# Drosophila melanogaster RpL23 (Large ribosomal subunit protein uL14)

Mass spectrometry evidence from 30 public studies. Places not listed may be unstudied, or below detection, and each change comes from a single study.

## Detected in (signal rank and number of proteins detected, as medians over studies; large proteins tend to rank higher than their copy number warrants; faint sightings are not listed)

- testis; rank 160 of 5700 (1 study)
- male accessory gland; rank 120 of 1500 (1 study)
- S2 cells; rank 120 of 1400 (1 study)
- head; rank 230 of 4600 (4 studies, 82 to 490)
- S2R+ cells; rank 240 of 4200 (1 study)
- S2 cells (Drosophila melanogaster with Cricket paralysis virus); rank 110 of 750 (2 studies, 70 to 150)
- trachea; rank 130 of 700 (1 study)
- whole body; rank 320 of 3100 (3 studies, 220 to 850)
- midgut; rank 250 of 1400 (3 studies, 140 to 300)
- flight muscle; rank 320 of 2200 (1 study)
- larva; rank 530 of 5100 (2 studies, 440 to 610)
- embryo; rank 330 of 1600 (1 study)
- female reproductive tract; rank 400 of 1700 (1 study)
- prepupa; rank 1100 of 6900 (1 study)
- preblastoderm embryo extract; rank 890 of 2500 (1 study)

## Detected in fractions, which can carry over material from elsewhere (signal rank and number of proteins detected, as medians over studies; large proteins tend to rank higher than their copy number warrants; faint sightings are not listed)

- Kc167 cells, nucleus; rank 32 of 3600 (1 study)
- L2-4 cells, final pellet; rank 32 of 3300 (1 study)
- embryo, nucleus; rank 45 of 3600 (1 study)
- L2-4 cells, membranes; rank 55 of 3900 (1 study)
- L2-4 cells, cytoplasm; rank 61 of 3300 (1 study)
- L2-4 cells, soluble nuclear extract; rank 71 of 3800 (1 study)
- S2 cells, lipid droplets; rank 88 of 4100 (1 study)
- L2-4 cells, chromatin; rank 100 of 3400 (1 study)
- embryo, nuclear matrix; rank 91 of 1300 (1 study)
- brain, mitochondria; rank 350 of 2000 (1 study)

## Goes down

- intestines of adult Drosophila melanogaster | lgl mutant vs wild type, at 6 h | 2.5x (n=3)

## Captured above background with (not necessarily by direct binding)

- anti-GFP pull-downs from 0-2 h Drosophila melanogaster embryos expressing cytoplasmic GFP | GFP-Aub pull-down in oskar mutant embryos vs GFP alone | 4.9x (n=4)
- anti-protein A pull-downs from cryo-milled Drosophila melanogaster embryos | NTAP-Ph pull-down vs mock pull-down | 2.4x (n=3)
- NeutrAvidin pull-downs of biotinylated proteins from fat body of Drosophila melanogaster larvae 0 h after wing imaginal disc ablation | Golgi Mgat2-TurboID vs cytosolic V5-TurboID labeling | 2.6x (n=3)
- NeutrAvidin pull-downs of biotinylated proteins from fat body of Drosophila melanogaster larvae 0 h after wing imaginal disc ablation | ER BirA*G3-ER vs cytosolic V5-TurboID labeling | 2.1x (n=3)

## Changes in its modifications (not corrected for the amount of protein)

- K113 SUMOylation (diGly remnant on lysine) (P48159): ovaries of adult Drosophila melanogaster, Ni-affinity purified and K-GG enriched | 6xHis-SUMO-TR pull-down vs wild-type control pull-down | quantified only in His-SUMO (n=3)
- K75 SUMOylation (diGly remnant on lysine) (P48159): ovaries of adult Drosophila melanogaster, Ni-affinity purified and K-GG enriched | 6xHis-SUMO-TR pull-down vs wild-type control pull-down | quantified only in His-SUMO (n=3)